## ARHGEF37, Rho guanine nucleotide exchange factor 37, Homo sapiens [A1IGU5]

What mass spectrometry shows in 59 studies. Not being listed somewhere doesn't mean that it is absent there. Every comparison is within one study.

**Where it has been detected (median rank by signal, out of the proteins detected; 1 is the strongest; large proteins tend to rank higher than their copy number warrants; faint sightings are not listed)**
- entorhinal cortex; no. 2000 of 4800 (1 study)
- bronchial epithelial cells (Homo sapiens with Severe acute respiratory syndrome-related coronavirus); no. 2100 of 5400 (1 study)
- bronchial epithelial cells (Homo sapiens with Severe acute respiratory syndrome coronavirus 2); no. 2300 of 5400 (1 study)
- hippocampus; no. 2300 of 5300 (1 study)
- organotypic epidermis; no. 2500 of 6700 (1 study)
- CA1 region of hippocampus; no. 2300 of 5300 (1 study)
- breast; no. 2800 of 7300 (1 study)
- skin organoid epidermis; no. 2700 of 7100 (1 study)
- nasal epithelium ALI culture (Homo sapiens with Severe acute respiratory syndrome coronavirus 2); no. 2200 of 4300 (1 study)
- nasal epithelium ALI culture; no. 2200 of 4300 (1 study)
- retinal pigment epithelium; no. 2800 of 7100 (1 study)
- iPSC-derived retinal pigment epithelium; no. 2900 of 7600 (1 study)
- bronchial epithelial cells; no. 2500 of 5500 (1 study)
- epidermis; no. 1700 of 2600 (1 study)
- epidermis of skin equivalent; no. 2200 of 3700 (1 study)
- esophagus; no. 2800 of 6000 (1 study)
- sperm; no. 3100 of 6800 (2 studies, 2500 to 3700)
- pancreas; no. 2900 of 5400 (2 studies, 2600 to 3100)
- skin tumor; no. 3400 of 6500 (1 study)
- intestinal epithelial cell monolayers; no. 3200 of 5500 (1 study)
- substantia nigra; no. 3200 of 5200 (1 study)
- white matter; no. 3700 of 6900 (1 study)
- urothelial cells (Homo sapiens with BK polyomavirus); no. 3900 of 7500 (1 study)
- urothelial cells; no. 3900 of 7500 (1 study)
- skin; no. 3400 of 5200 (3 studies, 2100 to 3600)
- perirhinal cortex; no. 3400 of 4900 (1 study)
- thoracic aorta; no. 4000 of 6800 (1 study)
- exocrine pancreas; no. 4200 of 6700 (1 study)
- iPSC-derived cardiomyocytes; no. 5400 of 11000 (1 study)
- MDA-MB-468 cells; no. 4800 of 8800 (2 studies, 4600 to 5100)
- patient-derived tumoroids; no. 4200 of 6600 (1 study)
- ARPE-19 cells; no. 4700 of 8300 (1 study)
- valve interstitial cells; no. 4700 of 7600 (1 study)
- HaCaT cells (Homo sapiens with Human alphaherpesvirus 1); no. 4400 of 6600 (1 study)
- HaCaT cells; no. 4700 of 7500 (2 studies, 4600 to 4800)
- Ishikawa cells; no. 4500 of 6800 (1 study)
- LNCaP cells; no. 5200 of 8800 (1 study)
- transplanted colon organoids; no. 4500 of 6700 (1 study)
- prefrontal cortex; no. 5100 of 8500 (1 study)
- colon goblet cells; no. 4600 of 6800 (1 study)
- prostate cancer organoids; no. 4900 of 7100 (1 study)
- melanoma; no. 5100 of 7300 (1 study)
- NCI-H660 cells; no. 6500 of 9500 (1 study)
- prostate cancer cells; no. 6700 of 9600 (1 study)

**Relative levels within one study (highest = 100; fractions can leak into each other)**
- HCC1419 cells 100, SUM149PT cells 74, HCC1143 cells 40, T47D cells 30, down to CAL-51 cells 16

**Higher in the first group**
- human A431 epidermoid carcinoma cells; gefitinib (48 h) vs untreated, both with control siRNA: 1.4-fold (n=3)
- FACS-sorted erythroid cells from in vitro differentiation of human CD34+ hematopoietic stem and progenitor cells; orthochromatic stage vs polychromatophilic stage: 1.9-fold (n=4)
- microdissected parenchymal regions of pancreas from pancreatic ductal adenocarcinoma patients; neoplastic parenchyma vs histologically healthy acinar parenchyma: 4-fold (n=9)
- immortalized human KM155C25 skeletal muscle satellite cells; differentiation day 1 (24 h) vs proliferating myoblasts (day -1): 1.3-fold (n=3)
- immortalized human KM155C25 skeletal muscle satellite cells; differentiation day 2 (48 h) vs proliferating myoblasts (day -1): 1.8-fold (n=3)
- immortalized human KM155C25 skeletal muscle satellite cells; differentiation day 3 (72 h) vs proliferating myoblasts (day -1): 2.9-fold (n=3)
- immortalized human KM155C25 skeletal muscle satellite cells; differentiation day 4 (96 h) vs proliferating myoblasts (day -1): 3.4-fold (n=3)
- human LNCaP cells grown in charcoal-stripped serum medium; 10 nM R1881 vs ethanol vehicle: 2-fold (n=3)
- human PC3 prostate cancer cells vs human RWPE-1 benign prostate epithelial cells; PC3 prostate cancer cells vs benign RWPE-1 cells, both in MEM: 2-fold (n=3)
- human ReNcell neural stem cells differentiated into neurons; day 3 vs day 0 of neuronal induction, 2D culture: 3.9-fold (n=2)
- human ReNcell neural stem cells differentiated into neurons; day 8 vs day 0 of neuronal induction, 2D culture: 5.8-fold (n=2)
- human ReNcell neural stem cells differentiated into neurons; day 18 vs day 0 of neuronal induction, 2D culture: 2.6-fold (n=2)
- human ReNcell neural stem cells differentiated into neurons; day 3 vs day 0 of neuronal induction, 3D culture: 3.3-fold (n=2); this study has 2 more such comparisons
- human SH-SY5Y neuroblastoma cells; differentiation for 10 days vs undifferentiated, wild type: quantified only in WT differentiated 10 (n=3)
- human U251 glioblastoma cells under continuous temozolomide treatment; temozolomide for 6 days vs untreated: 1.8-fold (n=5)
- human VCaP prostate cancer cells after 2 days in hormone-deprived medium; 1 nM R1881 for 28 h vs DMSO: 1.8-fold (n=3)

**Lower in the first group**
- adrenal gland tissue from children; adrenocortical tumour vs normal adrenal tissue: 1.7-fold (n=32)
- surgically resected breast tissue from patients with triple-negative breast cancer; triple-negative breast tumor vs matched adjacent non-tumor tissue: 2.8-fold (n=9)
- laser-microdissected epithelial cells from human fallopian tube lesions and high-grade serous carcinoma; STIL vs FOXJ1-negative epithelium: 1.6-fold (n=8)
- laser-microdissected epithelial cells from human fallopian tube lesions and high-grade serous carcinoma; invasive carcinoma vs FOXJ1-negative epithelium: 1.9-fold (n=6)
- human induced pluripotent stem cells differentiated into keratinocytes in culture; day 17 of differentiation vs day 0: 2-fold (n=5)
- early-stage non-small cell lung cancer tumours; large cell carcinoma vs adenocarcinoma: 1.4-fold (n=22)
- laser-microdissected cells from formalin-fixed prostate tissue of a patient with signet ring cell carcinoma; signet ring carcinoma cells vs non-cancerous epithelial cells: 5.6-fold (n=3)
- human induced pluripotent stem cell-derived retinal pigment epithelium monolayers; 12 h after enzymatic dissociation vs undissociated monolayer: 1.3-fold (n=3)
- human induced pluripotent stem cell-derived retinal pigment epithelium monolayers; 48 h after enzymatic dissociation vs undissociated monolayer: 1.9-fold (n=3)
- in vitro differentiated human SGBS adipocytes; rosiglitazone vs DMSO (8 days): 1.8-fold (n=3)
- in vitro differentiated human SGBS adipocytes; 10 µM TBBPA vs DMSO (8 days): 3-fold (n=4)
- in vitro differentiated human SGBS adipocytes; 10 µM TBBPS vs DMSO (8 days): 1.5-fold (n=4)
- in vitro differentiated human SGBS adipocytes; 10 µM TCBPA vs DMSO (8 days): 2.4-fold (n=4)
- human SW1222 colorectal cancer cells; acidic pH 6.4 vs pH 7.4, both in hypoxia: 2.1-fold (n=3)
- human U251 glioblastoma cells under continuous temozolomide treatment; temozolomide for 21 days vs untreated: 2.1-fold (n=5)

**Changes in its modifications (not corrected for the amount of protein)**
- S15 phosphorylation (A1IGU5): human MIA PaCa-2 pancreatic cancer cells; MRTX1257 (24 h) vs DMSO: 1.7-fold higher (n=4)
- S15 phosphorylation (A1IGU5): human SW837 colorectal cancer cells; MRTX1257 (24 h) vs DMSO: 1.6-fold higher (n=4)
- S15 phosphorylation (A1IGU5): human SW837 colorectal cancer cells; MRTX1257 (72 h) vs DMSO: 2-fold higher (n=4)
- S251 phosphorylation (A1IGU5): human HaCaT cells; 10% serum (10 min) vs untreated: 1.9-fold lower (n=4)
- S665 phosphorylation (A1IGU5): human cardiac myocytes (HCM) in culture; 10% serum (10 min) vs untreated: 3.2-fold lower (n=4)
- S665 phosphorylation (A1IGU5): human DLD-1 cells; 10% serum (10 min) vs untreated: 2.5-fold lower (n=4)
- S665 phosphorylation (A1IGU5): human HaCaT cells; 10% serum (10 min) vs untreated: 5.2-fold lower (n=4)
- S665 phosphorylation (A1IGU5): human ML-1 cells; 10% serum (10 min) vs untreated: 6.8-fold lower (n=4)
- S665 phosphorylation (A1IGU5): human SW837 colorectal cancer cells; MRTX1257 (72 h) vs DMSO: 1.3-fold higher (n=4)